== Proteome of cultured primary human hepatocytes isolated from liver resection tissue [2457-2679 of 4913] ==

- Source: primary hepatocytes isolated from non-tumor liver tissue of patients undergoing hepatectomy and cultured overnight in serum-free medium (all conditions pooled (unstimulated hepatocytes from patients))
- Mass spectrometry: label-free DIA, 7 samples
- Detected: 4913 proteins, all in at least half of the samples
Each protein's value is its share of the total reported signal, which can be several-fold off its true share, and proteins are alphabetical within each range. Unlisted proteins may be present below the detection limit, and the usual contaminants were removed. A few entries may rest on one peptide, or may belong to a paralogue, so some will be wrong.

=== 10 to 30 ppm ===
Symbol,Protein name
AARS2,"Alanine--tRNA ligase, mitochondrial"
AASDHPPT,L-aminoadipate-semialdehyde dehydrogenase-phosphopantetheinyl transferase
ACOT4,Peroxisomal succinyl-coenzyme A thioesterase
ACSL4,Long-chain-fatty-acid--CoA ligase 4
ADAR,Double-stranded RNA-specific adenosine deaminase
ADISSP,Adipose-secreted signaling protein
AGFG2,Arf-GAP domain and FG repeat-containing protein 2
ANXA3,Annexin A3
APOC1,Apolipoprotein C-I
APOC4-APOC2,APOC4-APOC2 readthrough (NMD candidate)
APOL1,Apolipoprotein L1
APOL3,Apolipoprotein L3
ARL1,ADP-ribosylation factor-like protein 1
ARMC1,Armadillo repeat-containing protein 1
ARPIN,Arpin
ASB9,Ankyrin repeat and SOCS box protein 9
ATAD1,Outer mitochondrial transmembrane helix translocase
ATP11C,Phospholipid-transporting ATPase IG
ATP6V1H,V-type proton ATPase subunit H
ATPAF1,ATP synthase mitochondrial F1 complex assembly factor 1
B4DLN1,"cDNA FLJ60124, highly similar to Mitochondrial dicarboxylate carrier"
BCAT2,"Branched-chain-amino-acid aminotransferase, mitochondrial"
BZW2,eIF5-mimic protein 1
CASK,Peripheral plasma membrane protein CASK
CCDC22,Coiled-coil domain-containing protein 22
CD63,CD63 antigen
CFHR3,Complement factor H-related protein 3
CGN,Cingulin
CHCHD6,MICOS complex subunit MIC25
CHMP1A,Charged multivesicular body protein 1a
CHMP5,Charged multivesicular body protein 5
CHST9,Carbohydrate sulfotransferase 9
CIR1,Corepressor-interacting with RBPJ 1
COPS7A,COP9 signalosome complex subunit 7a
CORO7-PAM16,Coronin
CSNK1A1,Casein kinase I isoform alpha
CSTF2,Cleavage stimulation factor subunit 2
CUL1,Cullin-1
CUL5,Cullin-5
CUTC,Copper homeostasis protein cutC homolog
DAP3,Small ribosomal subunit protein mS29
DCAF8,DDB1- and CUL4-associated factor 8
DFFA,DNA fragmentation factor subunit alpha
DHFR,Dihydrofolate reductase
DHRS7B,Dehydrogenase/reductase SDR family member 7B
DNAJC7,DnaJ homolog subfamily C member 7
DPP9,Dipeptidyl peptidase 9
DYSF,Dysferlin
EEFSEC,Selenocysteine-specific elongation factor
EFHD1,EF-hand domain-containing protein D1
EIF1,Eukaryotic translation initiation factor 1
EIF3M,Eukaryotic translation initiation factor 3 subunit M
ELAC2,Zinc phosphodiesterase ELAC protein 2
ELP1,Elongator complex protein 1
ENOPH1,Enolase-phosphatase E1
ESRP2,Epithelial splicing regulatory protein 2
F12,Coagulation factor XII
FARP1,"FERM, ARHGEF and pleckstrin domain-containing protein 1"
FASTKD2,"FAST kinase domain-containing protein 2, mitochondrial"
FAU,Ubiquitin-like FUBI-ribosomal protein eS30 fusion protein
FMO2,Flavin-containing monooxygenase 2
FNDC3A,Fibronectin type-III domain-containing protein 3A
FXR1,RNA-binding protein FXR1
GALNS,N-acetylgalactosamine-6-sulfatase
GALNT12,Polypeptide N-acetylgalactosaminyltransferase 12
GHDC,GH3 domain-containing protein
GNPDA1,Glucosamine-6-phosphate deaminase 1
GOLGA2,Golgin subfamily A member 2
GOSR1,Golgi SNAP receptor complex member 1
GRB14,Growth factor receptor-bound protein 14
GSTM3,Glutathione S-transferase Mu 3
HDDC3,"Guanosine-3',5'-bis(diphosphate) 3'-pyrophosphohydrolase MESH1"
HLA-DPB1,"HLA class II histocompatibility antigen, DP beta 1 chain"
HMBS,Porphobilinogen deaminase
HMGB2,High mobility group protein B2
HNRNPA0,Heterogeneous nuclear ribonucleoprotein A0
HNRNPA1L3,Heterogeneous nuclear ribonucleoprotein A1-like 3
HUWE1,E3 ubiquitin-protein ligase HUWE1
IDNK,Probable gluconokinase
IFI35,Interferon-induced 35 kDa protein
IFT27,Intraflagellar transport protein 27 homolog
IGF2R,Cation-independent mannose-6-phosphate receptor
IGLC2/IGLC3,Immunoglobulin lambda constant 2
ILKAP,Integrin-linked kinase-associated serine/threonine phosphatase 2C
ITGAV,Integrin alpha-V
IYD,Iodotyrosine deiodinase 1
KCTD21,BTB/POZ domain-containing protein KCTD21
KDSR,3-ketodihydrosphingosine reductase
KYAT1,Kynurenine--oxoglutarate transaminase 1
LAMTOR3,Ragulator complex protein LAMTOR3
LBP,Lipopolysaccharide-binding protein
LCLAT1,Lysocardiolipin acyltransferase 1
LETMD1,LETM1 domain-containing protein 1
LIMS1,LIM and senescent cell antigen-like-containing domain protein 1
LONP2,"Lon protease homolog 2, peroxisomal"
LPGAT1,Acyl-CoA:lysophosphatidylglycerol acyltransferase 1
LSM2,U6 snRNA-associated Sm-like protein LSm2
LZTFL1,Leucine zipper transcription factor-like protein 1
MAGOHB,Protein mago nashi homolog 2
MAN2C1,Alpha-mannosidase 2C1
MARCHF5,E3 ubiquitin-protein ligase MARCHF5
MECR,"Enoyl-[acyl-carrier-protein] reductase, mitochondrial"
MGAT2,"Alpha-1,6-mannosyl-glycoprotein 2-beta-N-acetylglucosaminyltransferase"
MME,Neprilysin
MOCS2,Molybdopterin synthase sulfur carrier subunit
MOCS3,Adenylyltransferase and sulfurtransferase MOCS3
MRPL13,Large ribosomal subunit protein uL13m
MRPL17,Large ribosomal subunit protein bL17m
MRPL18,Large ribosomal subunit protein uL18m
MRPL45,Large ribosomal subunit protein mL45
MRPL50,Large ribosomal subunit protein mL50
MRPS18B,Small ribosomal subunit protein mS40
MRPS26,Small ribosomal subunit protein mS26
MRPS9,Small ribosomal subunit protein uS9m
MRRF,"Ribosome-recycling factor, mitochondrial"
MTCH1,Mitochondrial carrier homolog 1
MTREX,Exosome RNA helicase MTR4
MYD88,Myeloid differentiation primary response protein MyD88
MYO1E,Unconventional myosin-Ie
NAAA,N-acylethanolamine-hydrolyzing acid amidase
NCK1,SH2/SH3 adapter protein NCK1
NCSTN,Nicastrin
NECAP2,Adaptin ear-binding coat-associated protein 2
NEDD8,Ubiquitin-like protein NEDD8
NFKBIB,NF-kappa-B inhibitor beta
NOP2,28S rRNA (cytosine(4447)-C(5))-methyltransferase
NOP56,Nucleolar protein 56
NPC2,NPC intracellular cholesterol transporter 2
NUBP2,Cytosolic Fe-S cluster assembly factor NUBP2
ORMDL3,ORM1-like protein 3
OSGEP,tRNA N6-adenosine threonylcarbamoyltransferase
PAIP1,Polyadenylate-binding protein-interacting protein 1
PALS2,Protein PALS2
PAWR,PRKC apoptosis WT1 regulator protein
PCBD2,Pterin-4-alpha-carbinolamine dehydratase 2
PDK2,"[Pyruvate dehydrogenase (acetyl-transferring)] kinase isozyme 2, mitochondrial"
PES1,Pescadillo homolog
PFDN1,Prefoldin subunit 1
PGPEP1,Pyroglutamyl-peptidase 1
PIN4,Peptidyl-prolyl cis-trans isomerase NIMA-interacting 4
PLOD3,Multifunctional procollagen lysine hydroxylase and glycosyltransferase LH3
PLPP3,Phospholipid phosphatase 3
POTEI,POTE ankyrin domain family member I
PPP1R14B,Protein phosphatase 1 regulatory subunit 14B
PQBP1,Polyglutamine-binding protein 1
PSMB10,Proteasome subunit beta type-10
PSMG1,Proteasome assembly chaperone 1
PYCR3,Pyrroline-5-carboxylate reductase 3
QKI,KH domain-containing RNA-binding protein QKI
RAB32,Ras-related protein Rab-32
RAB5A,Ras-related protein Rab-5A
RAI14,Ankycorbin
RBM12,RNA-binding protein 12
RBX1,E3 ubiquitin-protein ligase RBX1
RELA,Transcription factor p65
RETREG2,Reticulophagy regulator 2
RHBDD1,Rhomboid-related protein 4
RHOT1,Mitochondrial Rho GTPase 1
RIGI,Antiviral innate immune response receptor RIG-I
RNF114,E3 ubiquitin-protein ligase RNF114
RP2,Protein XRP2
RPS27,Small ribosomal subunit protein eS27
RSL1D1,Ribosomal L1 domain-containing protein 1
SAMHD1,Deoxynucleoside triphosphate triphosphohydrolase SAMHD1
SCAMP4,Secretory carrier-associated membrane protein 4
SDC1,Syndecan-1
SDF4,45 kDa calcium-binding protein
SEL1L,Protein sel-1 homolog 1
SFXN4,Sideroflexin-4
SGTA,Small glutamine-rich tetratricopeptide repeat-containing protein alpha
SH3BP4,SH3 domain-binding protein 4
SKIC8,Superkiller complex protein 8
SLC22A3,Solute carrier family 22 member 3
SLC25A12,"Electrogenic aspartate/glutamate antiporter SLC25A12, mitochondrial"
SLC30A1,Proton-coupled zinc antiporter SLC30A1
SLC43A1,Large neutral amino acids transporter small subunit 3
SLC43A3,Equilibrative nucleobase transporter 1
SMAD3,Mothers against decapentaplegic homolog 3
SMC1A,Structural maintenance of chromosomes protein 1A
SNF8,Vacuolar-sorting protein SNF8
SNRNP200,U5 small nuclear ribonucleoprotein 200 kDa helicase
SNX6,Sorting nexin-6
SPPL2A,Signal peptide peptidase-like 2A
SRRM2,Serine/arginine repetitive matrix protein 2
SRSF10,Serine/arginine-rich splicing factor 10
SRSF11,Serine/arginine-rich splicing factor 11
ST6GAL1,"Beta-galactoside alpha-2,6-sialyltransferase 1"
STK24,Serine/threonine-protein kinase 24
STS,Steryl-sulfatase
STX5,Syntaxin-5
SYAP1,Synapse-associated protein 1
TAX1BP3,Tax1-binding protein 3
TBC1D17,TBC1 domain family member 17
TBL1XR1,F-box-like/WD repeat-containing protein TBL1XR1
TES,Testin
TIMM23/TIMM23B,Mitochondrial import inner membrane translocase subunit Tim23
TMA7,Translation machinery-associated protein 7
TMEM123,Porimin
TMEM254,Transmembrane protein 254
TMEM70,"Transmembrane protein 70, mitochondrial"
TMLHE,"Trimethyllysine dioxygenase, mitochondrial"
TMSB4X,Thymosin beta-4
TOMM20,Mitochondrial import receptor subunit TOM20 homolog
TOMM6,Mitochondrial import receptor subunit TOM6 homolog
TPD52L1,Tumor protein D53
TRAPPC5,Trafficking protein particle complex subunit 5
TRIM21,E3 ubiquitin-protein ligase TRIM21
TRMT10C,tRNA methyltransferase 10 homolog C
TRNT1,"CCA tRNA nucleotidyltransferase 1, mitochondrial"
UBE2G2,Ubiquitin-conjugating enzyme E2 G2
UFSP2,Ufm1-specific protease 2
UNC45A,Protein unc-45 homolog A
USP7,Ubiquitin carboxyl-terminal hydrolase 7
VAC14,Protein VAC14 homolog
VBP1,Prefoldin subunit 3
VSNL1,Visinin-like protein 1
VTI1B,Vesicle transport through interaction with t-SNAREs homolog 1B
YARS2,"Tyrosine--tRNA ligase, mitochondrial"
YIPF3,Protein YIPF3
ZC3H15,Zinc finger CCCH domain-containing protein 15
ZNF207,BUB3-interacting and GLEBS motif-containing protein ZNF207
ZNRD2,Protein ZNRD2
ZW10,Centromere/kinetochore protein zw10 homolog